**Kidins220 – Kinase D-interacting substrate 220, Mus musculus [E9Q9B7]**

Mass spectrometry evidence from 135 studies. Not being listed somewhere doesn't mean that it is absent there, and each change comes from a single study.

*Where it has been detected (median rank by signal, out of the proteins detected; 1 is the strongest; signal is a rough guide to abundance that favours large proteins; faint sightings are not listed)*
- small intestine epithelium  rank 240 of 4900 (1 study)
- calvaria  rank 250 of 4600 (1 study)
- forearm bone  rank 300 of 6400 (1 study)
- femur  rank 300 of 6200 (1 study)
- pelvis  rank 360 of 6100 (1 study)
- osteoclasts  rank 680 of 3400 (1 study)
- N9 microglia  rank 1200 of 6300 (1 study)
- cortical astrocytes  rank 1300 of 6500 (1 study)
- ML-1 cells  rank 1300 of 7000 (1 study)
- thalamus  rank 1600 of 8800 (1 study)
- NSC-34 cells  rank 1400 of 6300 (1 study)
- iKras PDAC cells  rank 1300 of 5100 (1 study)
- aorta  rank 1300 of 4600 (2 studies, 770 to 1900)
- MIN6 cells  rank 1900 of 8300 (1 study)
- MH22a cells  rank 1700 of 6300 (1 study)
- mixed forebrain culture  rank 1300 of 3300 (1 study)
- forebrain  rank 2000 of 7600 (1 study)
- cortical neurons  rank 1800 of 6000 (5 studies, 1000 to 2700)
- cerebral microvessels  rank 1500 of 2300 (1 study)
- neocortex  rank 2300 of 5100 (1 study)
- cultured microglia  rank 2700 of 7000 (1 study)
- hippocampal neurons  rank 2800 of 7300 (2 studies, 2600 to 3000)
- cortico-hippocampal neurons  rank 2100 of 4000 (1 study)
- prefrontal cortex  rank 2500 of 5600 (4 studies, 2000 to 3100)
- striatum  rank 3000 of 7800 (1 study)
- fibroblasts  rank 3100 of 7900 (1 study)
- brain  rank 2700 of 6000 (18 studies, middle half 2300 to 3500)
- podocytes  rank 3000 of 7400 (1 study)
- kidney tubules  rank 2700 of 6100 (2 studies, 2500 to 3000)
- thoracic aorta  rank 3200 of 7900 (1 study)
- hippocampus  rank 3000 of 6600 (9 studies, middle half 2700 to 3100)
- cortex  rank 3000 of 6700 (1 study)
- lung fibroblasts  rank 3100 of 7100 (1 study)
- hypothalamus  rank 2900 of 6200 (4 studies, 2500 to 3700)
- embryonic cerebral cortex  rank 3000 of 6200 (2 studies)
- spinal cord neural stem cells  rank 2900 of 5400 (1 study)
- cortical cultures  rank 2600 of 4200 (1 study)
- cerebral cortex  rank 3200 of 6700 (4 studies, 1600 to 4000)
- Th2 cells  rank 3400 of 7200 (2 studies, 3000 to 3800)
- cultured hippocampal neurons  rank 2700 of 4400 (1 study)
- B cells  rank 3600 of 7500 (1 study)
- dentate gyrus  rank 2800 of 4700 (1 study)
- cytotoxic T cells  rank 3400 of 6600 (3 studies, 2700 to 4600)
- BV-2 cells  rank 3500 of 7100 (2 studies, 2700 to 4400)
- CD8+ T cells  rank 3600 of 7100 (3 studies, 2700 to 4300)
- quadriceps muscle  rank 2700 of 4000 (1 study)
- testis  rank 3600 of 7200 (3 studies, 1900 to 7000)
- kidney  rank 3600 of 6600 (5 studies, 2100 to 5400)
- glomeruli  rank 4300 of 9700 (1 study)
- mIMCD-3 cells  rank 3000 of 4700 (1 study)
- C2C12 cells  rank 3800 of 7200 (1 study)
- brown adipose tissue  rank 3100 of 4700 (1 study)
- spinal cord stem cell cultures  rank 3200 of 4900 (1 study)
- retina  rank 3500 of 5800 (1 study)
- liver  rank 4000 of 7400 (11 studies, middle half 3200 to 4900)
- bone marrow-derived macrophages  rank 3900 of 7100 (2 studies, 2200 to 5500)
- Th17 cells  rank 3600 of 6000 (1 study)
- IMG microglial cells  rank 4200 of 7700 (2 studies, 4100 to 4400)
- nucleus accumbens  rank 3500 of 5400 (1 study)
- brain endothelial cells  rank 4100 of 7200 (1 study)
- blood progenitor cells  rank 4400 of 8300 (1 study)
- embryonic fibroblasts  rank 4000 of 6800 (5 studies, 2700 to 4400)
- Ba/F3 cells  rank 3400 of 4900 (1 study)
- splenic red pulp macrophages  rank 3900 of 6400 (1 study)
- B16 cells  rank 3700 of 5600 (1 study)
- astrocytes  rank 4000 of 6200 (1 study)
- NIH-3T3 cells  rank 4200 of 6800 (1 study)
- cardiomyocytes  rank 3800 of 5500 (1 study)
- distal colon  rank 4000 of 6000 (1 study)
- primary myoblasts  rank 4100 of 6000 (1 study)
- lymph node T cells  rank 4500 of 7000 (1 study)
- kidney glomerulus  rank 5100 of 8800 (1 study)
- cerebellum  rank 4800 of 6900 (1 study)
- spleen  rank 5400 of 8300 (3 studies, 2900 to 5600)
- gonadal white adipocytes  rank 5200 of 7600 (1 study)
- lung  rank 5600 of 8400 (3 studies, 2900 to 6300)
- thymus  rank 5500 of 8000 (1 study)
- hepatoma cells  rank 5900 of 8600 (1 study)

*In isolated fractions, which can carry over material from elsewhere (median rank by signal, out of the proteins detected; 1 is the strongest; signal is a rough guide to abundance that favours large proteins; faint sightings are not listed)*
- neocortex, polysomes  rank 270 of 2000 (1 study)
- neocortex, 80S ribosomes  rank 580 of 2200 (1 study)
- cerebral cortex, synaptoneurosomes  rank 1100 of 8600 (1 study)
- MH-S cells, extracellular vesicles  rank 1200 of 4300 (1 study)
- C2C12 cells, nucleus  rank 1700 of 5800 (1 study)

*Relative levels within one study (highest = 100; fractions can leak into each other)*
- cultured microglia 100, BV-2 cells 67, microglia 9

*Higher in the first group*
- anti-IgM + IL-4 (40 h) vs naive — B cells purified from lymph nodes of adult C57BL/6 mice — 1.7x (n=3)
- CD3/CD28 activation for 48 h vs non-stimulated, empty vector — primary CD4+ T cells from mice transduced with an empty vector — 1.7x (n=4)
- CD3/CD28 stimulation for 48 h vs not stimulated, Foxk1 knockout — CD8+ T cells from wild-type mice — 2.7x (n=4)
- 4 weeks vs 1 week of age — kidney of C57BL/6J mice — 1.6x (n=10)
- IL-4 vs untreated — cultured primary mouse mast cells — 3.4x (n=4)
- IgE and IL-4 vs untreated — cultured primary mouse mast cells — 3.3x (n=4)
- IL-4 and IL-33 vs untreated — cultured primary mouse mast cells — 3.4x (n=4)
- IgE, IL-4 and IL-33 vs untreated — cultured primary mouse mast cells — 3.4x (n=4)
- E15.5 vs E14 — neocortex lysate of CD-1 mice — 2x (n=3)

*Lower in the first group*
- LPS + IL-4 stimulation vs naive — primary B cells from mouse lymph nodes, activated in culture — 3.8x (n=3)
- activated vs naive — primary B cells from mouse lymph nodes — 2x (n=3)
- LPS and IL-4 (24 h) vs naive — CD19+ B cells sorted from lymph nodes of adult C57BL/6 mice — 2.1x (n=3)
- anti-CD40 (40 h) vs naive — B cells purified from lymph nodes of adult C57BL/6 mice — 2.1x (n=3)
- 4 weeks vs 1 week of age — brain of C57BL/6J mice — 1.6x (n=9)
- day 3 vs day 0 of reprogramming, wild-type — mouse embryonic fibroblasts and early iPSC colonies during reprogramming with Yamanaka factors — 2.9x (n=3)
- day 3 vs day 0 of reprogramming, CYLD-deficient — mouse embryonic fibroblasts and early iPSC colonies during reprogramming with Yamanaka factors — 2.2x (n=3)
- wild-type Citrobacter rodentium infection vs uninfected — intestinal epithelial cells isolated from the colon of mice — 1.4x (n=2)
- unilateral ureteral obstruction vs sham operation — kidney of adult mice — 3.2x (n=5)

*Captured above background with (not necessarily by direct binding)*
- BACE1-BirA (24 h biotin) vs sham-transfected control (48 h biotin) — streptavidin pull-downs from mouse HT-22 hippocampal cells — quantified only in BACE1-BirA 24 h (n=3)
- hydroxylamine-treated vs no-hydroxylamine control, LPS-stimulated cells — acyl-biotin exchange pull-downs from immortalized mouse bone marrow-derived macrophages — 10x (n=3)
- CLOCK pull-down vs IgG control, ZT7 — chromatin immunoprecipitates from formaldehyde-crosslinked liver of C57BL/6N mice — quantified only in CLOCK ZT7 (n=4)
- CLOCK pull-down vs control IgG — anti-BMAL1, anti-CLOCK and control IgG chromatin pull-downs from crosslinked nuclear extracts of liver of adult C57BL/6N mice — quantified only in Liver CLOCK (n=4)

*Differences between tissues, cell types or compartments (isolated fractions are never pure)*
- kidney vs liver, ZT4 — Mus musculus nuclear extract — 2.5x higher (n=3)
- kidney vs liver, ZT7 — Mus musculus nuclear extract — 2.1x higher (n=3)
- liver vs brain — Mus musculus — 1.3x lower (n=2)
- liver vs brain — Mus musculus — 1.4x lower (n=2)

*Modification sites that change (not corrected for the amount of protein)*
- S1190 phosphorylation (E9Q9B7): pilocarpine-induced status epilepticus vs mock treatment, both 24 h after, diazepam given to both — hippocampus of adult male C57BL/6N mice — 1.9x higher (n=4)
- S1385 phosphorylation (E9Q9B7): JAK2 V617F vs wild-type JAK2, both untreated — mouse Ba/F3 pro-B cells expressing JAK2 — 2.1x higher (n=4)
- S1385 phosphorylation (E9Q9B7): EPO vs untreated, wild-type JAK2 — mouse Ba/F3 pro-B cells expressing JAK2 — quantified only in WT untreated (n=4)
- S1385 phosphorylation (E9Q9B7): ruxolitinib and EPO vs EPO alone, wild-type JAK2 — mouse Ba/F3 pro-B cells expressing JAK2 — quantified only in WT RUX+EPO (n=4)
- S1544 phosphorylation (E9Q9B7): JAK2 V617F vs wild-type JAK2, both untreated — mouse Ba/F3 pro-B cells expressing JAK2 — 1.8x higher (n=4)
- S1549 phosphorylation (E9Q9B7): dexamethasone vs untreated, both unstimulated — mouse 3T3-L1 adipocytes differentiated in culture — 2x higher (n=4)
- S1578 phosphorylation (E9Q9B7): EPO vs untreated, wild-type JAK2 — mouse Ba/F3 pro-B cells expressing JAK2 — 2.2x higher (n=4)
- S1578 phosphorylation (E9Q9B7): ruxolitinib and EPO vs EPO alone, wild-type JAK2 — mouse Ba/F3 pro-B cells expressing JAK2 — 2.6x lower (n=4)
- S1617 phosphorylation (E9Q9B7): quizartinib (24 h) vs untreated — mouse Ba/F3 cells expressing FLT3-ITD with the insertion in the juxtamembrane domain — 2.2x lower (n=4)
- S1741 phosphorylation (E9Q9B7): JAK2 V617F vs wild-type JAK2, both untreated — mouse Ba/F3 pro-B cells expressing JAK2 — quantified only in V617F untreated (n=4)
- T1380 phosphorylation (E9Q9B7): ruxolitinib and EPO vs EPO alone, wild-type JAK2 — mouse Ba/F3 pro-B cells expressing JAK2 — quantified only in WT RUX+EPO (n=4)
- T1705 phosphorylation (E9Q9B7): dexamethasone vs untreated, both unstimulated — mouse 3T3-L1 adipocytes differentiated in culture — 4x higher (n=4)